## PTGES3L, Putative protein PTGES3L in Homo sapiens

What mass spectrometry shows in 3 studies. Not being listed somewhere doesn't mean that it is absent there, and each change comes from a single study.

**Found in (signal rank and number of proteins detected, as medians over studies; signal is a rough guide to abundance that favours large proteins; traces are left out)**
myocardium	no. 3900 of 6000 (1 study)

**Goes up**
day 10 vs day 1 of differentiation, with IGF1 — primary human myotubes differentiated in culture from skeletal muscle myoblasts in serum-free medium — quantified only in +IGF1 day 10 (n=4)
long-term endurance training vs untrained, in men — vastus lateralis skeletal muscle of adult men — 1.5x (n=9)